## Embryonic mouse hippocampal synaptoneurosomes after maternal poly(I:C) immune activation compared with saline controls

Pregnant C57BL/6JRj mice received an intravenous injection of 5 mg/kg poly(I:C) or saline at embryonic day 9. Poly(I:C) is a synthetic double-stranded RNA that mimics a viral infection: it triggers Toll-like receptor 3 and an inflammatory cytokine response in the mother. At embryonic day 18, hippocampal synaptoneurosomes were prepared from the offspring, and each sample pooled 7–8 embryos of one sex. Maternal immune activation of this kind is studied as a risk factor for neurodevelopmental psychiatric disorders.

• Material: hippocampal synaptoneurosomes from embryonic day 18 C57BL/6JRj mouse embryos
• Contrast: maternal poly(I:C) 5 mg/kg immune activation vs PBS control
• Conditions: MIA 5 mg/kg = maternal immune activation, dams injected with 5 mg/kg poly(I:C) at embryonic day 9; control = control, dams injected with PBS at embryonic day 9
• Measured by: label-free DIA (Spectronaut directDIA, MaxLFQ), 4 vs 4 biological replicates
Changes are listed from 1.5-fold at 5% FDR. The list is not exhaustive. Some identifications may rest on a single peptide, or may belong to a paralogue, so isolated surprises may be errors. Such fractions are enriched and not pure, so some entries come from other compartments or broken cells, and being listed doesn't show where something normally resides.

Of 7726 proteins compared, none was higher and 2 lower in “MIA 5 mg/kg” than in “control”.

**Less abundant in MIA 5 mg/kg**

| symbol | protein id | fold change |
| --- | --- | --- |
| Pnoc | Q64387 | 3.4-fold |
| Sh3bgrl3 | Q91VW3 | 2-fold |

Prepronociceptin is the precursor of the neuropeptide nociceptin/orphanin FQ. SH3BGRL3 is a small thioredoxin-like protein.